== TG 18:1_40:1 ==

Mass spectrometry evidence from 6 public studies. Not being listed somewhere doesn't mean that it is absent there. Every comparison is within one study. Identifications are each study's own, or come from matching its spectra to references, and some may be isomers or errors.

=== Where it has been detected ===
blood plasma (Homo sapiens)  2 studies
MCF-7 cells (Homo sapiens)  1 study
T-47D cells (Homo sapiens)  1 study
A549 cells (Homo sapiens)  1 study
bone marrow-derived macrophages (Mus musculus)  1 study
liver (Mus musculus)  1 study

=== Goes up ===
acetylated LDL preload vs untreated — bone marrow-derived macrophages from male C57BL/6J mice — 4.2× (n=4)
TLR3 ligand (48 h) vs untreated — bone marrow-derived macrophages from male C57BL/6J mice — 27× (n=4)
TLR4 ligand (48 h) vs untreated — bone marrow-derived macrophages from male C57BL/6J mice — 46× (n=4)
TLR7 ligand (48 h) vs untreated — bone marrow-derived macrophages from male C57BL/6J mice — 3.8× (n=4); this study has 6 more such comparisons
TLR2 ligand (24 h) vs untreated — bone marrow-derived macrophages differentiated in culture from C57BL/6J mice — 2.2× (n=4)
TLR3 ligand (24 h) vs untreated — bone marrow-derived macrophages differentiated in culture from C57BL/6J mice — 4.9× (n=4)
TLR4 ligand (24 h) vs untreated — bone marrow-derived macrophages differentiated in culture from C57BL/6J mice — 5× (n=4)
TLR7 ligand (24 h) vs untreated — bone marrow-derived macrophages differentiated in culture from C57BL/6J mice — 2.1× (n=4); this study has 6 more such comparisons
TLR2 ligand (48 h) vs untreated — bone marrow-derived macrophages from C57BL/6J mice — 3.1× (n=4)
TLR3 ligand (48 h) vs untreated — bone marrow-derived macrophages from C57BL/6J mice — 68× (n=4)
TLR4 ligand (48 h) vs untreated — bone marrow-derived macrophages from C57BL/6J mice — 27× (n=4)
TLR7 ligand (48 h) vs untreated — bone marrow-derived macrophages from C57BL/6J mice — 15× (n=4); this study has 2 more such comparisons
interferon-gamma vs untreated — bone marrow-derived macrophages from C57BL/6J mice, wild-type — 3.1× (n=4)
TLR3 ligand vs untreated — bone marrow-derived macrophages from C57BL/6J mice, wild-type — 20× (n=4)
TLR4 ligand vs untreated — bone marrow-derived macrophages from C57BL/6J mice, wild-type — 6.1× (n=4)
TLR4 ligand plus interferon-gamma vs untreated — bone marrow-derived macrophages from C57BL/6J mice, wild-type — 13× (n=4); this study has 4 more such comparisons
palbociclib (200 nM, 7 days) vs DMSO — human MCF-7 breast cancer cells — 2.9× (n=4)
giredestrant plus palbociclib (7 days) vs DMSO — human MCF-7 breast cancer cells — 4.5× (n=4)

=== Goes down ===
giredestrant (1 nM, 7 days) vs DMSO — human T-47D breast cancer cells — 2.9× (n=4)
palbociclib (200 nM, 7 days) vs DMSO — human T-47D breast cancer cells — 1.8× (n=4)
giredestrant plus palbociclib (7 days) vs DMSO — human T-47D breast cancer cells — 6.2× (n=4)